Title: ERH Enhancer of rudimentary homolog in Homo sapiens [P84090] (entries 1 to 258 of 1034)

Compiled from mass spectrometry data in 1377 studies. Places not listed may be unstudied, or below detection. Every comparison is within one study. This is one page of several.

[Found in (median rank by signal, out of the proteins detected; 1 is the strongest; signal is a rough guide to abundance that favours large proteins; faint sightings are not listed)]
neurons; no. 34 of 5800 (1 study)
double-positive cells; no. 36 of 5800 (1 study)
IMR-32 cells; no. 28 of 3200 (1 study)
gingival epithelial cells; no. 19 of 1100 (1 study)
telencephalic organoids; no. 45 of 5900 (1 study)
melanoma tumor; no. 31 of 2700 (1 study)
teratoma; no. 35 of 3400 (1 study)
HSC-6 cells; no. 54 of 3200 (1 study)
SCC-25 cells; no. 55 of 3300 (1 study)
B-ALL cells; no. 49 of 1800 (1 study)
amniotic fluid cells; no. 69 of 2700 (1 study)
colon cancer cells; no. 110 of 6100 (1 study)
Merkel cell carcinoma xenograft tumor (Homo sapiens with Mus musculus); no. 150 of 11000 (1 study)
Flp-In 293 cells; no. 140 of 7700 (1 study)
HK-2 cells; no. 110 of 4600 (2 studies, 33 to 180)
CuFi-5 cells; no. 100 of 3700 (1 study)
diffuse intrinsic pontine glioma cells; no. 85 of 2600 (1 study)
Huh7 cells (Homo sapiens with Dengue virus); no. 72 of 1800 (1 study)
Huh7 cells (Homo sapiens with Poliovirus); no. 72 of 1800 (1 study)
HMEC-1 cells; no. 110 of 3300 (1 study)
Huh7 xenograft tumor (Homo sapiens with Mus musculus); no. 120 of 4400 (1 study)
frontal lobe; no. 100 of 3000 (1 study)
NBL-S cells; no. 130 of 3900 (1 study)
Huh7 cells (Homo sapiens with Zika virus); no. 92 of 1800 (1 study)
SK-BR-3 cells; no. 150 of 4500 (2 studies, 94 to 200)
HEK293 Flp-In cells; no. 210 of 8400 (1 study)
NLF cells; no. 140 of 3600 (1 study)
peripheral blood AML blasts; no. 180 of 5500 (1 study)
SK-N-BE(2)-C cells; no. 170 of 4700 (1 study)
HMC3 cells; no. 220 of 8100 (2 studies, 140 to 310)
MD55A3 cells; no. 220 of 7700 (1 study)
lung airway cells; no. 99 of 1500 (1 study)
peripheral blood leukemia cells; no. 200 of 5600 (3 studies, 170 to 270)
H1975 cells; no. 150 of 3000 (1 study)
BeWo b30 cells; no. 180 of 4000 (1 study)
duodenum; no. 99 of 1200 (1 study)
HGEK-16 gingival keratinocytes; no. 160 of 3100 (1 study)
HGEK-16 gingival keratinocytes (Homo sapiens with Aggregatibacter aphrophilus); no. 170 of 3300 (1 study)
kidney organoids; no. 190 of 3800 (2 studies, 58 to 320)
pluripotent stem cells; no. 230 of 5600 (1 study)
KGN cells; no. 200 of 4100 (3 studies, 190 to 750)
SK-MEL-239 cells; no. 210 of 4700 (1 study)
A431 cells; no. 240 of 6200 (4 studies, 18 to 750)
HGEK-16 gingival keratinocytes (Homo sapiens with Aggregatibacter actinomycetemcomitans); no. 180 of 3300 (1 study)
Huh-7 Lunet cells; no. 160 of 2700 (1 study)
HGEK-16 gingival keratinocytes (Homo sapiens with Aggregatibacter aphrophilus with Aggregatibacter actinomycetemcomitans); no. 180 of 3300 (1 study)
RH36 cells; no. 200 of 4300 (1 study)
peripheral blood leukocytes; no. 200 of 4100 (1 study)
neural stem cell spheroids; no. 160 of 2600 (1 study)
MDA-MB-415 cells; no. 200 of 4000 (1 study)
dorsal subventricular zone; no. 90 of 770 (1 study)
H460 cells; no. 220 of 4800 (2 studies, 77 to 370)
SK-N-SH cells; no. 190 of 3300 (1 study)
blastocyst; no. 250 of 5800 (1 study)
MOLM-13 cells; no. 230 of 4800 (4 studies, 46 to 580)
cerebellar cortex; no. 92 of 790 (1 study)
IGROV1 cells; no. 240 of 5200 (1 study)
LP-1 cells; no. 300 of 8100 (1 study)
medial ganglionic eminence; no. 96 of 760 (1 study)
OMM2.5 cells; no. 200 of 3400 (1 study)
mobilized peripheral blood CD34+ cells; no. 320 of 8300 (1 study)
BT40 cells; no. 240 of 4600 (1 study)
leukemic stem/progenitor cells; no. 320 of 7800 (1 study)
ES-2 cells; no. 250 of 4800 (1 study)
CD4+ CAR-T cells; no. 260 of 5100 (1 study)
HSMM-C3 cells; no. 240 of 4100 (1 study)
SK-N-SH cells (Homo sapiens with Japanese encephalitis virus); no. 210 of 3200 (1 study)
143B cells; no. 250 of 4500 (1 study)
lateral ganglionic eminence; no. 100 of 770 (1 study)
CaOV3 cells; no. 270 of 5000 (1 study)
OVCAR-3 cells; no. 330 of 7300 (3 studies, 73 to 700)
jejunal enteroids; no. 320 of 6700 (1 study)
NIH:OVCAR-3 cells; no. 270 of 4900 (1 study)
SK-N-SH cells (Homo sapiens with West Nile virus); no. 220 of 3200 (1 study)
menstrual blood-derived mesenchymal stem cells; no. 140 of 1300 (1 study)
mammary xenograft tumor (Homo sapiens with Mus musculus); no. 350 of 8100 (1 study)
OCI cells; no. 210 of 2900 (1 study)
HUVEC-CS cells; no. 300 of 5900 (1 study)
LN-18 cells; no. 190 of 2300 (1 study)
OCI-AML3 cells; no. 270 of 4300 (3 studies, 270 to 620)
H9 embryonic stem cells; no. 270 of 4600 (1 study)
patient-derived glioblastoma cells; no. 260 of 4100 (1 study)
CD34+ hematopoietic stem/progenitor cells; no. 340 of 7000 (1 study)
RD cells; no. 360 of 7700 (2 studies, 260 to 460)
MV4-11 cells; no. 330 of 6300 (6 studies, 92 to 3800)
OPM-2 cells; no. 380 of 8100 (1 study)
CD4+ T cells; no. 310 of 5200 (4 studies, 200 to 450)
umbilical vein endothelial cells; no. 280 of 4100 (6 studies, 180 to 540)
stem cell-derived islets; no. 290 of 4700 (1 study)
KURAMOCHI cells; no. 310 of 5100 (1 study)
HMy2.C1R cells; no. 380 of 7700 (1 study)
hESC-derived organoids; no. 370 of 7200 (1 study)
lung endothelial cells; no. 410 of 8500 (1 study)
KARPAS-45 cells; no. 260 of 3400 (1 study)
gastric cancer cell lines; no. 380 of 7500 (1 study)
kidney endothelial cells; no. 410 of 8500 (1 study)
differentiated SH-SY5Y cells; no. 160 of 1300 (1 study)
colon organoids; no. 310 of 4800 (2 studies, 170 to 450)
brain endothelial cells; no. 410 of 8500 (1 study)
SW48 cells; no. 260 of 3400 (1 study)
RCC4 cells; no. 360 of 6300 (1 study)
EBC-1 cells; no. 320 of 5000 (2 studies, 160 to 480)
striatum; no. 130 of 840 (1 study)
JHOC-5 cells; no. 380 of 6900 (2 studies, 250 to 510)
cerebellar white matter; no. 140 of 890 (1 study)
Ramos cells; no. 310 of 4500 (5 studies, 120 to 1200)
2102Ep cells; no. 260 of 3200 (1 study)
1411H cells; no. 210 of 2100 (1 study)
spinal cord; no. 140 of 820 (1 study)
SK-N-BE(2) cells; no. 380 of 6600 (2 studies, 240 to 530)
K029A cells; no. 390 of 6600 (1 study)
H1944 cells; no. 240 of 2700 (1 study)
ALL-SIL cells; no. 280 of 3300 (1 study)
HEK293 cells; no. 360 of 5500 (51 studies, middle half 220 to 830)
lung adenocarcinoma cells; no. 410 of 7100 (2 studies, 270 to 540)
HEK293T cells (Homo sapiens with Human immunodeficiency virus 2); no. 140 of 820 (1 study)
adipose-derived stem cells; no. 270 of 3100 (1 study)
SUP-T1 cells; no. 250 of 2700 (2 studies, 160 to 340)
jejunal enterocytes; no. 380 of 6200 (1 study)
Jurkat cells; no. 370 of 5600 (19 studies, middle half 220 to 690)
HEL cells; no. 360 of 5500 (1 study)
KYSE-270 cells; no. 440 of 8300 (1 study)
BE(2)-C cells; no. 360 of 5400 (2 studies, 120 to 600)
bone marrow mesenchymal progenitor cells; no. 290 of 3500 (1 study)
P12-ICHIKAWA cells; no. 290 of 3300 (1 study)
bone marrow leukemic blasts; no. 230 of 2200 (1 study)
subplate; no. 140 of 830 (1 study)
liver endothelial cells; no. 460 of 8400 (1 study)
DAOY cells; no. 390 of 5900 (2 studies, 380 to 400)
OVSAHO cells; no. 360 of 5000 (1 study)
tonsil; no. 360 of 5000 (1 study)
iPSC-derived midbrain dopaminergic neurons; no. 420 of 6800 (2 studies, 280 to 570)
umbilical cord blood; no. 240 of 2200 (1 study)
testicular peritubular cells; no. 260 of 2600 (2 studies, 260 to 270)
H441 cells; no. 460 of 7600 (3 studies, 160 to 1200)
HCC1937 cells; no. 340 of 4100 (1 study)
CD34+ bone marrow cells; no. 340 of 4100 (1 study)
HSB-2 cells; no. 310 of 3300 (1 study)
A2780 cells; no. 420 of 6100 (4 studies, 260 to 830)
Expi293F cells; no. 310 of 3400 (1 study)
T-REx-293 cells; no. 460 of 7100 (2 studies, 330 to 580)
NCI-H1650 cells; no. 320 of 3300 (1 study)
neural progenitor cells; no. 420 of 5700 (5 studies, 40 to 780)
LOUCY cells; no. 340 of 3600 (1 study)
A1847 cells; no. 370 of 4400 (1 study)
DKFZ-BT40 cells; no. 420 of 5600 (1 study)
pelvis bone marrow; no. 420 of 5500 (1 study)
vertebra bone marrow; no. 420 of 5400 (1 study)
hTERT RPE-1 cells; no. 480 of 7100 (3 studies, 240 to 2500)
iPSC-derived cardiac cells; no. 470 of 6800 (1 study)
CCRF-CEM cells; no. 340 of 3600 (1 study)
HPB-ALL cells; no. 320 of 3200 (1 study)
MOLT-16 cells; no. 330 of 3400 (1 study)
cardiac endothelial cells; no. 530 of 8400 (1 study)
cerebral organoids; no. 440 of 5700 (8 studies, middle half 240 to 600)
PEER cells; no. 340 of 3400 (1 study)
pancreatic cancer cells; no. 480 of 7000 (2 studies, 480 to 490)
HT-29 cells; no. 490 of 7100 (6 studies, 310 to 1200)
vertebra; no. 440 of 5700 (1 study)
QBI-293 cells; no. 490 of 7000 (1 study)
SH-SY5Y cells; no. 510 of 7300 (14 studies, middle half 340 to 890)
OCI-AML2 cells; no. 430 of 5200 (2 studies, 310 to 540)
iPSC-derived midbrain progenitor cells; no. 490 of 6700 (1 study)
hCMEC/D3 cells; no. 440 of 5500 (2 studies, 150 to 740)
SiHa cells (Homo sapiens with Human papillomavirus type 16); no. 380 of 3900 (1 study)
lymphoma cell lines; no. 580 of 9100 (1 study)
OV231 cells; no. 520 of 7200 (1 study)
HEK293T cells; no. 440 of 4900 (47 studies, middle half 270 to 950)
LM3 cells; no. 460 of 5300 (1 study)
U1 cells (Homo sapiens with Human immunodeficiency virus 1); no. 510 of 6400 (1 study)
medulloblastoma tumor; no. 580 of 8300 (1 study)
SU.86.86 cells; no. 570 of 7900 (1 study)
WaGa cells (Homo sapiens with Merkel cell polyomavirus); no. 420 of 4200 (1 study)
blood outgrowth endothelial cells; no. 600 of 8300 (1 study)
AGS cells; no. 470 of 5300 (3 studies, 390 to 520)
KG-1 cells; no. 510 of 6000 (1 study)
MelJuSo cells; no. 470 of 5000 (2 studies, 350 to 580)
SK-OV-3 cells; no. 380 of 3400 (6 studies, 250 to 1500)
Mono-Mac-6 cells; no. 510 of 6000 (1 study)
TIG-3 cells; no. 540 of 6700 (1 study)
prostate cancer cells; no. 560 of 7100 (3 studies, 31 to 840)
PNT1A cells; no. 490 of 5300 (1 study)
Kasumi-1 cells; no. 450 of 4500 (3 studies, 440 to 1400)
jejunal mucosa; no. 540 of 6400 (1 study)
naive T cells; no. 500 of 5400 (1 study)
intracellular in epithelial cells (Pseudomonas aeruginosa with Homo sapiens); no. 440 of 4200 (1 study)
KG-1a cells; no. 530 of 6000 (1 study)
skin organoid epidermis; no. 580 of 7100 (1 study)
SK-HEP-1 cells; no. 420 of 3600 (1 study)
RPTEC/TERT1 cells; no. 400 of 3300 (2 studies, 390 to 410)
OCI-AML5 cells; no. 530 of 5900 (1 study)
BEAS-2B cells; no. 350 of 2500 (3 studies, 200 to 570)
293T cells; no. 510 of 5400 (2 studies, 280 to 740)
CD8+ T cells; no. 360 of 2600 (3 studies, 330 to 800)
intrahepatic cholangiocarcinoma cell lines; no. 360 of 2700 (1 study)
T cells; no. 400 of 3300 (4 studies, 310 to 520)
DKFZ-BT66 cells; no. 530 of 5700 (1 study)
HEK293T cells (Homo sapiens with Severe acute respiratory syndrome coronavirus 2); no. 510 of 5200 (1 study)
UT-7 cells; no. 540 of 5900 (1 study)
HaCaT cells (Homo sapiens with Human alphaherpesvirus 1); no. 530 of 5800 (1 study)
A549-ACE2 cells; no. 530 of 5700 (3 studies, 370 to 2500)
WM239A cells; no. 600 of 7200 (1 study)
AC16 cells; no. 570 of 6500 (2 studies, 280 to 860)
NT2-D1 cells; no. 490 of 4800 (1 study)
786-O cells; no. 330 of 2200 (1 study)
MM.1S cells; no. 530 of 5600 (8 studies, middle half 310 to 1100)
Hep3B2.1-7 cells; no. 580 of 6600 (1 study)
ovarian tumor; no. 610 of 7300 (3 studies, 500 to 1100)
ME-1 cells; no. 540 of 5800 (1 study)
EA.hy926 cells; no. 630 of 7900 (2 studies, 420 to 850)
iPSC-derived astrocytes (Homo sapiens with JC polyomavirus); no. 620 of 7600 (1 study)
EOL-1 cells; no. 550 of 5900 (1 study)
SK-MEL-28 cells; no. 600 of 7000 (2 studies, 530 to 680)
RS4;11 cells; no. 550 of 5800 (1 study)
U-87 MG cells; no. 620 of 7400 (3 studies, 340 to 700)
SW620 cells; no. 520 of 5000 (6 studies, 100 to 1500)
Huh7 cells; no. 600 of 6900 (13 studies, middle half 190 to 1100)
NALM-6 cells; no. 660 of 8100 (1 study)
WM-266-4 cells; no. 360 of 2500 (1 study)
A375R cells; no. 550 of 5600 (1 study)
induced pluripotent stem cells; no. 590 of 6400 (18 studies, middle half 400 to 980)
alveolar type 2 epithelial cells; no. 380 of 2600 (1 study)
Ewing sarcoma cells; no. 630 of 7300 (1 study)
neural stem cells; no. 680 of 8400 (2 studies, 420 to 930)
PeTa cells; no. 450 of 3700 (1 study)
C1R cells; no. 350 of 2200 (1 study)
HEL92.1.7 cells; no. 570 of 5800 (1 study)
PL-21 cells; no. 560 of 5700 (1 study)
22Rv1 cells; no. 530 of 5100 (7 studies, 230 to 2400)
head and neck squamous cell carcinoma tumor; no. 720 of 9200 (1 study)
SET-2 cells; no. 580 of 5900 (1 study)
MDA-MB-435 cells; no. 340 of 2000 (1 study)
DLD-1 cells; no. 460 of 3800 (9 studies, middle half 310 to 740)
MM6 cells; no. 580 of 5900 (1 study)
foreskin fibroblasts; no. 410 of 3000 (3 studies, 400 to 2300)
memory T cells; no. 560 of 5500 (1 study)
pancreatic duct-like organoids; no. 540 of 5200 (2 studies, 480 to 600)
SW480 cells; no. 610 of 6500 (9 studies, middle half 350 to 840)
T-ALL cells; no. 520 of 4800 (2 studies, 47 to 1000)
pheochromocytoma cells; no. 460 of 3600 (1 study)
Flp-In T-REx 293 cells; no. 700 of 8300 (1 study)
HEK293T cells (Homo sapiens with Human immunodeficiency virus 1); no. 220 of 800 (1 study)
pelvis; no. 560 of 5400 (1 study)
SK-N-BE(2) cells (Homo sapiens with Human alphaherpesvirus 3); no. 570 of 5600 (1 study)
A549-ACE2 cells (Homo sapiens with Severe acute respiratory syndrome-related coronavirus); no. 580 of 5700 (1 study)
LS1034 cells; no. 680 of 7900 (1 study)
spleen; no. 440 of 3200 (1 study)
MCF10A cells; no. 450 of 3400 (9 studies, middle half 350 to 810)
HaCaT cells; no. 370 of 2300 (10 studies, middle half 230 to 450)
HAP1 cells; no. 660 of 7100 (11 studies, middle half 470 to 1400)
SEM cells; no. 710 of 8100 (1 study)
1321N1 cells; no. 810 of 11000 (1 study)
circulating osteoprogenitor cells; no. 420 of 2900 (1 study)
WPMY-1 cells; no. 440 of 3100 (1 study)
COR-L24 cells; no. 730 of 8500 (1 study)
MEG-01 cells; no. 680 of 7300 (2 studies, 510 to 840)
rectal cancer; no. 500 of 4000 (1 study)
breast cell lines; no. 380 of 2300 (1 study)